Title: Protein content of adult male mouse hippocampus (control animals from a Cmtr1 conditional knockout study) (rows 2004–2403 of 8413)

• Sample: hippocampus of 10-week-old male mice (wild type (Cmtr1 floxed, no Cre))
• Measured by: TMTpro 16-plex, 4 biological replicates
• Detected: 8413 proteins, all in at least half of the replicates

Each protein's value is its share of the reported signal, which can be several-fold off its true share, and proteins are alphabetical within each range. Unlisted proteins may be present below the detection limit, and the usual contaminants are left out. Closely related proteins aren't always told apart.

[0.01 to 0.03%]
Abcb7 [Q61102]; Adam23 [Q9R1V7]; Adcy2 [Q80TL1]; Adgrb1 [Q3UHD1]; Akap9 [E9QQ10]; Akt1 [P31750]; Alad [P10518]; Aldh3a2 [B1AV77]; Amer2 [A0A0R4J030]; Anxa11 [P97384]; Ap1s1 [P61967]; Arhgap23 [Q69ZH9]; Armc8 [G3X920]; Arpin [Q9D0A3]; Arsb [A0A0R4J138]; Asns [Q61024]; Atp2c1 [Q3UZR5]; Atp5me [Q06185]; Atp6ap2 [Q9CYN9]; Bcat1 [Q8CBC8]; Bcat2 [O35855]; Brinp1 [Q920P3]; Btf3l4 [Q9CQH7]; Bub3 [A0A140LHA2]; Caprin1 [Q60865]; Cat [P24270]; Cbs [Q91WT9]; Ccdc177 [Q3UHB8].
Ccdc6 [D3YZP9]; Ccz1 [Q8C1Y8]; Cdh11 [P55288]; Cdk14 [E9PVC7]; Cdkl5 [A0A0G2JGW6]; Cert1 [Q9EQG9]; Cfap36 [Q8C6E0]; Cherp [G5E8I8]; Clec16a [Q80U30]; Clvs1 [Q9D4C9]; Comt [O88587]; Cops5 [O35864]; Cops7a [Q9CZ04]; Cops8 [Q8VBV7]; Cpd [O89001]; Cpt1c [Q8BGD5]; Cryzl1 [Q921W4]; Csnk1a1 [Q8BK63]; Csnk2a2 [O54833]; Ctps1 [P70698]; Cyb5b [Q9CQX2]; Cyp46a1 [Q9WVK8]; Ddhd2 [Q80Y98]; Dip2a [D3Z7D3]; Dip2c [B7ZMZ7]; Diras1 [Q91Z61]; Dmwd [Q08274]; Dnajb1 [Q9QYJ3].
Dnajc3 [Q91YW3]; Dsp [E9Q557]; Ech1 [O35459]; Eci1 [P42125]; Eci2 [Q9WUR2]; Eif3i [Q9QZD9]; Elp3 [Q9CZX0]; Emb [P21995]; Endod1 [Q8C522]; Esyt1 [Q3U7R1]; Evl [P70429]; Fahd1 [Q8R0F8]; Fam177a1 [Q8BR63]; Fcsk [Q7TMC8]; Fkbp3 [Q62446]; Fnbp1 [A2AQ44]; Frmpd3 [A0A140LIW3]; Fsd1l [E0CXZ1]; Fxr2 [Q6P5B5]; Gabarapl2 [P60521]; Gabrb2 [P63137]; Gclc [P97494]; Gdpd1 [Q9CRY7]; Gga3 [Q8BMI3]; Gng3 [P63216]; Gnpda1 [O88958]; Golga3 [E9QP99]; Gpr37l1 [Q99JG2].
Gpsm1 [Q6IR34]; Grid1 [Q61627]; Grid2 [Q61625]; Grm7 [Q68ED2]; Hdac11 [Q91WA3]; Hdac6 [Q9Z2V5]; Hmgcs1 [Q8JZK9]; Iqgap1 [Q9JKF1]; Isyna1 [Q9JHU9]; Jak1 [B1ASP2]; Jup [Q02257]; Kcna4 [Q61423]; Kifbp [Q6ZPU9]; Kpna6 [Q4FJZ2]; Llgl1 [A0A0R4J0S4]; Lrpap1 [P55302]; Luc7l2 [Q7TNC4]; M6pr [P24668]; Map1s [Q8C052]; Map2k7 [Q8CE90]; Map7 [D3YWN7]; Mat2b [Q99LB6]; Mff [Q6PCP5]; Mlc1 [Q8VHK5]; Mms19 [Q9D071]; Mob4 [Q6PEB6]; Mtfp1 [Q9CRB8]; Mybbp1a [Q7TPV4].
Ndufb10 [Q9DCS9]; Nolc1 [A0A286YDA2]; Nop58 [Q6DFW4]; Nrdc [Q8BHG1]; Nrn1 [A0A286YCW7]; Ocrl [Q6NVF0]; Ophn1 [Q99J31]; Oscp1 [A0ZV96]; Pdk2 [Q9JK42]; Peak1 [Q69Z38]; Pin1 [Q9QUR7]; Pithd1 [Q8BWR2]; Pkp2 [Q9CQ73]; Plekha5 [E9Q6H8]; Ppfia4 [B8QI36]; Ppif [Q99KR7]; Ppp2r5a [Q6PD03]; Prex2 [Q3LAC4]; Prkag2 [Q91WG5]; Prpf3 [Q922U1]; Prpsap2 [Q8R574]; Prxl2a [Q9CYH2]; Ptpn9 [O35239]; Ptprj [E9Q4S7]; Purg [Q8R4E6]; Rab27b [Q99P58]; Rae1 [Q8C570]; Ranbp1 [P34022].
Rap2a [Q80ZJ1]; Rasal2 [E9PW37]; Rftn2 [Q8CHX7]; Rhob [P62746]; Rpl19 [P84099]; Rpl27a [P14115]; Rpl35 [Q6ZWV7]; Rpl38 [Q9JJI8]; Rplp2 [P99027]; Rps17 [P63276]; Rps5 [P97461]; Rragb [Q6NTA4]; Rragc [Q99K70]; Rras2 [P62071]; S100a13 [P97352]; Sccpdh [Q8R127]; Scn1a [A2APX8]; Sh3gl3 [A0A0R4J0B8]; Shmt2 [Q9CZN7]; Slc25a20 [Q9Z2Z6]; Slc25a46 [Q9CQS4]; Smpd3 [Q9JJY3]; Snca [O55042]; Snrpa1 [P57784]; Sorcs2 [Q9EPR5]; Spcs2 [Q9CYN2]; Ssrp1 [Q08943]; Stim1 [A0A1B0GRA5].
Stim2 [P83093]; Stk39 [Q9Z1W9]; Stmn1 [P54227]; Strn3 [Q9ERG2]; Stub1 [Q9WUD1]; Stum [J3QP43]; Stx7 [Q8BH40]; Sugp2 [Q8CH09]; Supt6h [Q62383]; Supv3l1 [Q80YD1]; Tbc1d10b [Q8BHL3]; Tbck [Q8BM85]; Thnsl1 [Q8BH55]; Timm50 [Q9D880]; Tns1 [E9Q0S6]; Tollip [Q9QZ06]; Tp53bp1 [P70399]; Trappc14 [Q3UTZ3]; Trim32 [Q8CH72]; Trip11 [E9Q512]; Tsfm [Q9CZR8]; Tsg101 [Q61187]; Tubb2b [Q9CWF2]; Tubgcp2 [A0A1B0GR08]; Txnrd2 [J3QMQ8]; Ube2z [Q3UE37]; Ube4b [Q9ES00]; Ubl4a [P21126].
Ubr3 [Q5U430]; Ufc1 [Q9CR09]; Upf2 [A2AT37]; Vat1l [Q80TB8]; Vps25 [Q9CQ80]; Vps8 [D3YUP0]; Wdr11 [G5E8J3]; Wdr13 [Q91V09]; Wdr26 [E0CYH4]; Zc3h15 [Q3TIV5]; Zer1 [Q80ZJ6]; Zranb2 [D3Z4U0].

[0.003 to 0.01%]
2900026A02Rik [A0A1B0GR85]; Abcf2 [Q99LE6]; Abcf3 [Q8K268]; Abi2 [P62484]; Acaa1a [Q921H8]; Acbd3 [Q8BMP6]; Acox1 [Q9R0H0]; Acsl5 [Q8JZR0]; Agrn [M0QWP1]; Akap1 [O08715]; Akap10 [O88845]; Akap12 [A0A668KLV9]; Aldh18a1 [Q9Z110]; Als2 [Q920R0]; Ap3b1 [Q9Z1T1]; Ap3s1 [Q9DCR2]; Aplp1 [Q03157]; Arhgef17 [Q80U35]; Arl8b [Q9CQW2]; Armc6 [Q8BNU0].
Arpc1b [Q9WV32]; Atg3 [Q9CPX6]; Atl2 [Q6PA06]; Atxn2 [E9QM77]; Brinp2 [Q6DFY8]; C2cd5 [Q7TPS5]; Cacnb2 [Q8CC27]; Camsap3 [Q80VC9]; Cdc5l [Q6A068]; Celf1 [P28659]; Chmp5 [Q9D7S9]; Clcn3 [A0A6Q6Q7B9]; Clybl [Q8R4N0]; Cpox [P36552]; Cpt1a [P97742]; Crtac1 [Q8R555]; Csmd2 [V9GX34]; Cst3 [P21460]; Ctsb [P10605]; Cyth3 [O08967].
Daam2 [Q80U19]; Dcun1d2 [Q8BZJ7]; Dgkz [A2AHJ7]; Dnajb14 [Q149L6]; Dnajb6 [O54946]; Dnajc16 [Q80TN4]; Dock7 [A2A9M4]; Dtd1 [Q9DD18]; Edc4 [G5E896]; Eef1e1 [Q9D1M4]; Efr3a [A0A1D5RLL3]; Ehbp1 [Q69ZW3]; Eif2s3x [Q9Z0N1]; Eif3k [Q9DBZ5]; Eif3m [Q99JX4]; Eml6 [Q5SQM0]; Eps8 [Q08509]; Etf1 [Q8BWY3]; Exoc6 [A0A5F8MPW8]; Fam114a2 [Q8VE88].
Fam131b [E9Q8P8]; Fam171b [Q14CH0]; Fam98b [Q80VD1]; Fhl1 [A2AEX6]; Flnc [Q8VHX6]; Fyn [P39688]; Gabrb3 [F6ZYH6]; Gbf1 [Q6DFZ1]; Gclm [O09172]; Gm20498 [E9PVN6]; Gmppb [Q8BTZ7]; Gng13 [Q9JMF3]; Golga2 [A0A6I8MX07]; H1-2 [P15864]; Habp4 [Q9JKS5]; Hacd3 [Q8K2C9]; Hapln4 [Q80WM4]; Hars2 [Q99KK9]; Hectd3 [Q3U487]; Herc2 [Q4U2R1].
Hnrnpul1 [Q8VDM6]; Inf2 [E9QLA5]; Ipo4 [Q8VI75]; Irgq [Q8VIM9]; Itch [Q8C863]; Jph3 [Q9ET77]; Kcnc1 [P15388]; Lims1 [E9QP62]; Lmtk3 [A0A0R4J0W7]; Lnpk [Q7TQ95]; Lrba [E9Q3Y4]; Lrsam1 [Q80ZI6]; Ly6h [Q8K356]; Mctp1 [E9PV86]; Mcts1 [Q9DB27]; Me2 [Q99KE1]; Mfn1 [Q811U4]; Mpdz [Q8VBX6]; Mrpl15 [Q9CPR5]; Mtmr2 [Q9Z2D1].
Myo1b [P46735]; Myo1c [Q9WTI7]; Naa25 [Q8BWZ3]; Nck2 [O55033]; Ndel1 [Q9ERR1]; Ndufaf2 [Q59J78]; Ndufb1 [P0DN34]; Nedd4 [P46935]; Nek7 [Q9ES74]; Neo1 [E9QK04]; Nid2 [O88322]; Nudcd3 [Q8R1N4]; Nup153 [E9Q3G8]; Nutf2 [P61971]; Papss1 [Q6NZM8]; Pcbp2 [Q61990]; Pcyox1l [Q8C7K6]; Pdk1 [Q8BFP9]; Pgm3 [Q9CYR6]; Phkb [Q7TSH2].
Pigs [Q6PD26]; Pigt [Q8BXQ2]; Pikfyve [Q9Z1T6]; Pkn1 [P70268]; Plekha6 [Q7TQG1]; Plekhg5 [B1AS67]; Ppil1 [Q9D0W5]; Ppp1r12c [Q3UMT1]; Ppp4r4 [Q8C0Y0]; Prodh [Q9WU79]; Prpf6 [Q91YR7]; Prrt1 [O35449]; Pygl [Q9ET01]; Rab31 [Q3TXV4]; Rad23b [P54728]; Ralgapb [E9Q0J2]; Rasgrf2 [P70392]; Rgs12 [E9Q652]; Rida [P52760]; Rmdn3 [Q3UJU9].
RO60 [O08848]; Rock1 [P70335]; Rpl10 [I7HLV2]; Rpl11 [Q9CXW4]; Rpl15 [Q9CZM2]; Rpl18 [A0A1B0GQU8]; Rpl23 [P62830]; Rpl9 [P51410]; Rras [P10833]; Sbds [P70122]; Scrn3 [Q3TMH2]; Sez6l2 [Q4V9Z5]; Shisa6 [F6VQZ6]; Skic3 [F8VPK0]; Slc25a51 [Q5HZI9]; Slc38a3 [Q9DCP2]; Slc44a1 [A2AMH5]; Slit1 [E9QAW9]; Slmap [H7BX64]; Snrpb [P27048].
Snx7 [F8WI30]; Spart [Q8R1X6]; Srebf2 [Q3U1N2]; Strip1 [Q8C079]; Tagln [P37804]; Tagln2 [Q9WVA4]; Tars3 [Q8BLY2]; Tbc1d9b [Q5SVR0]; Tbk1 [Q9WUN2]; Tecpr2 [Q3UH45]; Tex2 [Q6ZPJ0]; Tgm2 [P21981]; Them4 [Q3UUI3]; Tiprl [Q8BH58]; Tm9sf3 [Q9ET30]; Tomm40l [Q9CZR3]; Tpm4 [Q6IRU2]; Tra2b [F8WJG3]; Tspan2 [Q922J6]; Tst [P52196].
Ubash3b [Q8BGG7]; Ube2k [P61087]; Ube2v2 [Q9D2M8]; Ube4a [G3X9Y5]; Usp4 [A0A0A6YW28]; Vps26a [P40336]; Vps4a [Q8VEJ9]; Vta1 [Q9CR26]; Wbp11 [Q923D5]; Wbp2 [P97765]; Zfp326 [A0A0R4J098]; Znf512 [Q69Z99].